**Cupriavidus metallidurans gstN Glutathione s-transferase protein**

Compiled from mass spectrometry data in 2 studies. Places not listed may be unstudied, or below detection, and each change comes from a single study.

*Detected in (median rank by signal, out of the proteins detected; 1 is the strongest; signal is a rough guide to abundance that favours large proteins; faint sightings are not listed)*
* cultured cells: #770 of 1900 (2 studies, 520 to 1000)

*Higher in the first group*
* copper (5 days) vs untreated [Cupriavidus metallidurans CH34 cells in mineral water]: 3.7-fold (n=3)
* copper ions (2 days) vs untreated [Cupriavidus metallidurans CH34 cells in mineral water]: 4.7-fold (n=3)
* copper ions (3 days) vs untreated [Cupriavidus metallidurans CH34 cells in mineral water]: 20-fold (n=3)
* copper ions (4 days) vs untreated [Cupriavidus metallidurans CH34 cells in mineral water]: quantified only in Cu 4 d (n=3)